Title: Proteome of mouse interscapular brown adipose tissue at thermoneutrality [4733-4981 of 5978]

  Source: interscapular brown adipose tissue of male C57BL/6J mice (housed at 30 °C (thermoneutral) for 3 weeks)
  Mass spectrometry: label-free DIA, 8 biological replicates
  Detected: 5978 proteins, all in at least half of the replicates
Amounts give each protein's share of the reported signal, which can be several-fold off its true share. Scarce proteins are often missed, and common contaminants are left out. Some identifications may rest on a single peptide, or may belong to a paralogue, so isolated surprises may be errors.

Keratinocyte-associated transmembrane protein 2 (Kct2): 3.9 ppm; WASH complex subunit 4 (Washc4): 3.9 ppm; Cytosolic endo-beta-N-acetylglucosaminidase (Engase): 3.9 ppm; Cytochrome b-245 chaperone 1 (Cybc1): 3.9 ppm; Elongator complex protein 3 (Elp3): 3.9 ppm; E3 ubiquitin-protein ligase TRIM8 (Trim8): 3.9 ppm; G protein-coupled receptor kinase 6 (Grk6): 3.9 ppm; Gamma-glutamylcyclotransferase (Ggct): 3.9 ppm; Transmembrane protein 179B (Tmem179b): 3.9 ppm; ADP-ribosylation factor-like protein 2-binding protein (Arl2bp): 3.9 ppm; Probable RNA polymerase II nuclear localization protein SLC7A6OS (Slc7a6os): 3.9 ppm; SNF-related serine/threonine-protein kinase (Snrk): 3.9 ppm; Armadillo repeat-containing protein 8 (Armc8): 3.9 ppm; Exosome complex component RRP40 (Exosc3): 3.9 ppm; Cysteine and tyrosine-rich protein 1 (Cyyr1): 3.9 ppm; SR-related and CTD-associated factor 8 (Scaf8): 3.9 ppm; WD repeat-containing protein 26 (Wdr26): 3.9 ppm; Semaphorin-4B (Sema4b): 3.9 ppm; Ciliary neurotrophic factor receptor subunit alpha (Cntfr): 3.9 ppm; Type 2 phosphatidylinositol 4,5-bisphosphate 4-phosphatase (Pip4p2): 3.9 ppm; Conserved oligomeric Golgi complex subunit 5 (Cog5): 3.9 ppm; Ribosomal protein S6 kinase beta-2 (Rps6kb2): 3.9 ppm; Trafficking kinesin-binding protein 1 (Trak1): 3.9 ppm; Torsin-1B (Tor1b): 3.8 ppm; Golgi integral membrane protein 4 (Golim4): 3.8 ppm; Probable RNA-binding protein EIF1AD (Eif1ad): 3.8 ppm.
Ubiquitin carboxyl-terminal hydrolase 25 (Usp25): 3.8 ppm; DnaJ homolog subfamily C member 17 (Dnajc17): 3.8 ppm; WD repeat-containing protein 48 (Wdr48): 3.8 ppm; Phytanoyl-CoA dioxygenase domain-containing protein 1 (Phyhd1): 3.8 ppm; Phosphatase and actin regulator 4 (Phactr4): 3.8 ppm; All-trans retinoic acid-induced differentiation factor (Atraid): 3.8 ppm; P2X purinoceptor 4 (P2rx4): 3.8 ppm; Dimethyladenosine transferase 2, mitochondrial (Tfb2m): 3.8 ppm; Serine/threonine-protein kinase SBK2 (Sbk2): 3.8 ppm; EKC/KEOPS complex subunit GON7 (Gon7): 3.8 ppm; RING-box protein 2 (Rnf7): 3.8 ppm; Protein zer-1 homolog (Zer1): 3.8 ppm; Ubiquitin-like protein 7 (Ubl7): 3.8 ppm; Rho GTPase-activating protein 31 (Arhgap31): 3.8 ppm; Steroid receptor RNA activator 1 (Sra1): 3.8 ppm; TBC1 domain family member 22A (Tbc1d22a): 3.8 ppm; Ubiquitin-associated domain-containing protein 2 (Ubac2): 3.8 ppm; Transforming acidic coiled-coil-containing protein 2 (Tacc2): 3.8 ppm; ATP-dependent RNA helicase DHX29 (Dhx29): 3.8 ppm; MMS19 nucleotide excision repair protein homolog (Mms19): 3.8 ppm; Roundabout homolog 4 (Robo4): 3.8 ppm; Cytochrome P450 2B19 (Cyp2b19/Cyp2b10): 3.8 ppm; Serine-rich coiled-coil domain-containing protein 2 (Ccser2): 3.8 ppm; Dedicator of cytokinesis protein 6 (Dock6): 3.8 ppm; Leucine-rich melanocyte differentiation-associated protein (Lrmda): 3.8 ppm; Coiled-coil and C2 domain-containing protein 1B (Cc2d1b): 3.8 ppm.
G-patch domain and KOW motifs-containing protein (Gpkow): 3.8 ppm; Serine/threonine-protein kinase A-Raf (Araf/Braf): 3.8 ppm; Pre-mRNA-splicing factor 38B (Prpf38b): 3.8 ppm; Vesicle transport protein SFT2B (Sft2d2): 3.8 ppm; ATP-dependent translocase ABCB1 (Abcb1b/Abcb1a): 3.8 ppm; Conserved oligomeric Golgi complex subunit 4 (Cog4): 3.8 ppm; Ras-related protein Rab-4B (Rab4b): 3.8 ppm; Trafficking protein particle complex subunit 13 (Trappc13): 3.7 ppm; GTPase IMAP family member 8 (Gimap8): 3.7 ppm; Phospholipid-transporting ATPase 11C (Atp11c): 3.7 ppm; Raftlin (Rftn1): 3.7 ppm; Set1/Ash2 histone methyltransferase complex subunit ASH2 (Ash2l): 3.7 ppm; Signal-induced proliferation-associated 1-like protein 1 (Sipa1l1): 3.7 ppm; tRNA-splicing endonuclease subunit Sen34 (Tsen34): 3.7 ppm; Friend leukemia integration 1 transcription factor (Fli1): 3.7 ppm; Transmembrane anterior posterior transformation protein 1 (Tapt1): 3.7 ppm; Protein argonaute-3 (Ago3/Ago2): 3.7 ppm; GDP-fucose protein O-fucosyltransferase 4 (Fut11): 3.7 ppm; Mitochondrial ribonuclease P catalytic subunit (Prorp): 3.7 ppm; Calbindin (Calb1/Calb2): 3.7 ppm; ATP-binding cassette sub-family A member 9 (Abca9): 3.7 ppm; TGF-beta-activated kinase 1 and MAP3K7-binding protein 1 (Tab1): 3.7 ppm; Tyrosine-protein kinase CSK (Csk): 3.7 ppm; NudC domain-containing protein 1 (Nudcd1): 3.7 ppm; Biorientation of chromosomes in cell division protein 1-like 1 (Bod1l/Bod1): 3.7 ppm; Constitutive coactivator of PPAR-gamma-like protein 2 (Fam120c): 3.7 ppm.
Nuclear cap-binding protein subunit 1 (Ncbp1): 3.7 ppm; Ras-related protein Rab-33B (Rab33b): 3.7 ppm; Complement C1q subcomponent subunit B (C1qb): 3.7 ppm; DIS3-like exonuclease 2 (Dis3l2): 3.7 ppm; Heme-binding protein 2 (Hebp2): 3.7 ppm; Beta-mannosidase (Manba): 3.7 ppm; Huntingtin-interacting protein 1-related protein (Hip1r): 3.7 ppm; Protein mono-ADP-ribosyltransferase PARP14 (Parp14): 3.7 ppm; Biogenesis of lysosome-related organelles complex 1 subunit 5 (Bloc1s5): 3.7 ppm; Beta-1,4-galactosyltransferase 1 (B4galt1): 3.6 ppm; F-box only protein 3 (Fbxo3): 3.6 ppm; Uncharacterized protein KIAA0930 homolog (Q3UE31): 3.6 ppm; A-kinase anchor protein 13 (Akap13): 3.6 ppm; Leukocyte receptor cluster member 1 homolog (Leng1): 3.6 ppm; RNA-binding protein 7 (Rbm7): 3.6 ppm; START domain-containing protein 10 (Stard10): 3.6 ppm; FERM domain-containing protein 8 (Frmd8): 3.6 ppm; Transforming growth factor beta receptor type 3 (Tgfbr3): 3.6 ppm; Pleckstrin (Plek): 3.6 ppm; Ras GTPase-activating protein 3 (Rasa3): 3.6 ppm; Alpha-hemoglobin-stabilizing protein (Ahsp): 3.6 ppm; Disco-interacting protein 2 homolog A (Dip2a): 3.6 ppm; RNA polymerase-associated protein RTF1 homolog (Rtf1): 3.6 ppm; Macrophage-expressed gene 1 protein (Mpeg1): 3.6 ppm; m7GpppN-mRNA hydrolase NUDT17 (Nudt17): 3.6 ppm; Membralin (Tmem259): 3.6 ppm.
Vitamin K epoxide reductase complex subunit 1 (Vkorc1): 3.6 ppm; N-acylneuraminate cytidylyltransferase (Cmas): 3.6 ppm; CD166 antigen (Alcam): 3.6 ppm; Negative elongation factor A (Nelfa): 3.6 ppm; Cleavage and polyadenylation specificity factor subunit 3 (Cpsf3): 3.6 ppm; RUS family member 1 (Rusf1): 3.6 ppm; 60S ribosomal export protein NMD3 (Nmd3): 3.6 ppm; Rho GTPase-activating protein 26 (Arhgap26): 3.6 ppm; GRB10-interacting GYF protein 1 (Gigyf1): 3.6 ppm; Transmembrane protein 59 (Tmem59): 3.6 ppm; Retinol dehydrogenase 11 (Rdh11): 3.6 ppm; Oxysterol-binding protein-related protein 10 (Osbpl10): 3.6 ppm; G-protein coupled receptor family C group 5 member B (Gprc5b): 3.6 ppm; 2-oxoglutarate and iron-dependent oxygenase domain-containing protein 3 (Ogfod3): 3.6 ppm; Smoothelin-like protein 1 (Smtnl1): 3.5 ppm; Replication protein A 14 kDa subunit (Rpa3): 3.5 ppm; Nuclear envelope pore membrane protein POM 121 (Pom121): 3.5 ppm; Synaptophysin (Syp): 3.5 ppm; Ras-related protein Rab-27A (Rab27a): 3.5 ppm; Ribokinase (Rbks): 3.5 ppm; Ubiquitin conjugation factor E4 B (Ube4b): 3.5 ppm; GRB2-related adapter protein (Grap): 3.5 ppm; Pre-mRNA-splicing factor ISY1 homolog (Isy1): 3.5 ppm; Anaphase-promoting complex subunit 5 (Anapc5): 3.5 ppm; Hippocalcin-like protein 4 (Hpcal4): 3.5 ppm; F-box only protein 21 (Fbxo21): 3.5 ppm.
Calcium/calmodulin-dependent protein kinase type II subunit beta (Camk2b/Camk2g): 3.5 ppm; Epsin-3 (Epn3): 3.5 ppm; Queuine tRNA-ribosyltransferase catalytic subunit 1 (Qtrt1): 3.5 ppm; Exocyst complex component 6 (Exoc6): 3.5 ppm; 5-taurinomethyluridine-[tRNA] synthase subunit GTPB3, mitochondrial (Gtpbp3): 3.5 ppm; Diacylglycerol lipase-alpha (Dagla): 3.5 ppm; Nucleoplasmin-3 (Npm3): 3.5 ppm; Sodium/hydrogen exchanger 1 (Slc9a1): 3.5 ppm; Serine/threonine-protein phosphatase PGAM5, mitochondrial (Pgam5): 3.5 ppm; Cleavage stimulation factor subunit 1 (Cstf1): 3.5 ppm; Metalloendopeptidase OMA1, mitochondrial (Oma1): 3.5 ppm; Metastasis-associated protein MTA1 (Mta1/Mta2): 3.5 ppm; Tropomodulin-2 (Tmod2): 3.5 ppm; Cerebral cavernous malformations protein 2 homolog (Ccm2): 3.5 ppm; Regulation of nuclear pre-mRNA domain-containing protein 1A (Rprd1a/Rprd1b): 3.5 ppm; Spermatogenesis-defective protein 39 homolog (Vipas39): 3.5 ppm; WD repeat-containing protein 91 (Wdr91): 3.5 ppm; Solute carrier family 66 member 3 (Slc66a3): 3.4 ppm; Leucine-rich repeat-containing protein 9 (Lrrc9): 3.4 ppm; Synapsin-1 (Syn1): 3.4 ppm; TOM1-like protein 1 (Tom1l1): 3.4 ppm; NEDD4 family-interacting protein 2 (Ndfip2): 3.4 ppm; Cdc42 effector protein 2 (Cdc42ep2): 3.4 ppm; Type 1 phosphatidylinositol 4,5-bisphosphate 4-phosphatase (Pip4p1): 3.4 ppm; Zinc finger and BTB domain-containing protein 20 (Zbtb20): 3.4 ppm; Protein Smaug homolog 2 (Samd4b): 3.4 ppm.
Calcium uptake protein 3, mitochondrial (Micu3): 3.4 ppm; Transcription initiation factor TFIID subunit 9 (Taf9): 3.4 ppm; Ufm1-specific protease 1 (Ufsp1): 3.4 ppm; N-acetylneuraminate lyase (Npl): 3.4 ppm; Exosome complex exonuclease RRP42 (Exosc7): 3.4 ppm; Septin-5 (Septin5): 3.4 ppm; Ig kappa chain V-III region ABPC 22/PC 9245 (P01662): 3.4 ppm; Transmembrane protein 245 (Tmem245): 3.4 ppm; 8-oxo-dGDP phosphatase NUDT18 (Nudt18): 3.4 ppm; 5'-3' exonuclease PLD4 (Pld4): 3.4 ppm; Tetratricopeptide repeat protein 9C (Ttc9c): 3.4 ppm; Bromodomain-containing protein 2 (Brd2): 3.4 ppm; Transcobalamin-2 (Tcn2): 3.4 ppm; Pyroglutamyl-peptidase 1 (Pgpep1): 3.4 ppm; Protein misato homolog 1 (Msto1): 3.4 ppm; Serine/threonine-protein phosphatase 1 regulatory subunit 10 (Ppp1r10): 3.4 ppm; Bifunctional arginine demethylase and lysyl-hydroxylase JMJD6 (Jmjd6): 3.4 ppm; Transmembrane protein 53 (Tmem53): 3.4 ppm; Biogenesis of lysosome-related organelles complex 1 subunit 1 (Bloc1s1): 3.4 ppm; Arf-GAP domain and FG repeat-containing protein 2 (Agfg2): 3.4 ppm; Galactosylgalactosylxylosylprotein 3-beta-glucuronosyltransferase 3 (B3gat3): 3.4 ppm; Receptor expression-enhancing protein 3 (Reep3): 3.4 ppm; Dual specificity phosphatase 28 (Dusp28): 3.4 ppm; Tether containing UBX domain for GLUT4 (Aspscr1): 3.3 ppm; Peptide chain release factor 1, mitochondrial (Mtrf1): 3.3 ppm; Prostaglandin F2 receptor negative regulator (Ptgfrn): 3.3 ppm.
Pre-mRNA-splicing factor RBM22 (Rbm22): 3.3 ppm; Acyl-coenzyme A thioesterase THEM4 (Them4): 3.3 ppm; Sodium/potassium-transporting ATPase subunit beta-1-interacting protein 4 (Nkain4): 3.3 ppm; Death-inducer obliterator 1 (Dido1): 3.3 ppm; Myelin-associated glycoprotein (Mag): 3.3 ppm; GRIP and coiled-coil domain-containing protein 2 (Gcc2): 3.3 ppm; MAP kinase-activated protein kinase 3 (Mapkapk3): 3.3 ppm; PRKC apoptosis WT1 regulator protein (Pawr): 3.3 ppm; Dol-P-Glc:Glc(2)Man(9)GlcNAc(2)-PP-Dol alpha-1,2-glucosyltransferase (Alg10b): 3.3 ppm; Stabilin-1 (Stab1): 3.3 ppm; Transmembrane protein 106B (Tmem106b): 3.3 ppm; E3 ubiquitin-protein ligase CBL-B (Cblb): 3.3 ppm; Bromodomain-containing protein 3 (Brd3/Brd4): 3.3 ppm; Resistin-like gamma (Retnlg): 3.3 ppm; Ig lambda-3 chain C region (Iglc3): 3.3 ppm; Ig kappa chain V-VI region NQ2-17.4.1 (P04940): 3.3 ppm; Growth hormone receptor (Ghr): 3.3 ppm; 5-azacytidine-induced protein 2 (Azi2): 3.3 ppm; Ribosome quality control complex subunit NEMF (Nemf): 3.3 ppm; N-acyl-phosphatidylethanolamine-hydrolyzing phospholipase D (Napepld): 3.3 ppm; tRNA (guanine(6)-N(2))-methyltransferase THUMP3 (Thumpd3): 3.3 ppm; Phosphatidylinositol-3-phosphate phosphatase MTMR1 (Mtmr1): 3.3 ppm; Dipeptidyl peptidase 4 (Dpp4): 3.3 ppm; LYR motif-containing protein 1 (Lyrm1): 3.3 ppm; Protein FRG1 (Frg1): 3.3 ppm; Immunoglobulin heavy variable 1-84 (Ighv1-84): 3.2 ppm.
Autophagy-related protein 9A (Atg9a): 3.2 ppm; Leucine repeat adapter protein 25 (Fam89b): 3.2 ppm; Heat shock protein beta-7 (Hspb7): 3.2 ppm; ADP-ribosylation factor-binding protein GGA2 (Gga2): 3.2 ppm; Acyl-CoA-binding domain-containing protein 6 (Acbd6): 3.2 ppm; Telethonin (Tcap): 3.2 ppm; Claudin-5 (Cldn5): 3.2 ppm; Protein LBH (Lbh): 3.2 ppm; ATP-dependent DNA/RNA helicase DHX36 (Dhx36): 3.2 ppm; Small nuclear ribonucleoprotein F (Snrpf): 3.2 ppm; E3 ubiquitin-protein ligase TRIM56 (Trim56): 3.2 ppm; Tumor protein p53-inducible protein 11 (Trp53i11): 3.2 ppm; Protein YIPF3 (Yipf3): 3.2 ppm; Coronin-2B (Coro2b): 3.2 ppm; Cleavage and polyadenylation specificity factor subunit 7 (Cpsf7): 3.2 ppm; Vacuolar protein sorting-associated protein 51 homolog (Vps51): 3.2 ppm; Protein polybromo-1 (Pbrm1): 3.2 ppm; Ig heavy chain V region 93G7 (P01746): 3.2 ppm; Kelch-like protein 40 (Klhl40): 3.2 ppm; CD48 antigen (Cd48): 3.2 ppm; 1-phosphatidylinositol 4,5-bisphosphate phosphodiesterase beta-1 (Plcb1): 3.2 ppm; TBC1 domain family member 20 (Tbc1d20): 3.2 ppm; Splicing factor C9orf78 homolog (Q3TQI7): 3.2 ppm; Sharpin (Sharpin): 3.2 ppm; Immunoglobulin superfamily containing leucine-rich repeat protein (Islr): 3.1 ppm; Protein phosphatase 1 regulatory subunit 37 (Ppp1r37): 3.1 ppm.
Pentatricopeptide repeat-containing protein 1, mitochondrial (Ptcd1): 3.1 ppm; Transmembrane protein 87A (Tmem87a): 3.1 ppm; mRNA-decapping enzyme 1A (Dcp1a): 3.1 ppm; Syntenin-1 (Sdcbp): 3.1 ppm; STING ER exit protein (Steep1): 3.1 ppm; Limbic system-associated membrane protein (Lsamp): 3.1 ppm; Pyruvate kinase PKLR (Pklr): 3.1 ppm; THO complex subunit 6 homolog (Thoc6): 3.1 ppm; Wings apart-like protein homolog (Wapl): 3.1 ppm; Regucalcin (Rgn): 3.1 ppm; A-kinase anchor protein 5 (Akap5): 3.1 ppm; Golgin subfamily A member 1 (Golga1): 3.1 ppm; Wolframin (Wfs1): 3.1 ppm; Probable ATP-dependent RNA helicase DDX47 (Ddx47): 3.1 ppm; Histone deacetylase 5 (Hdac5): 3.1 ppm.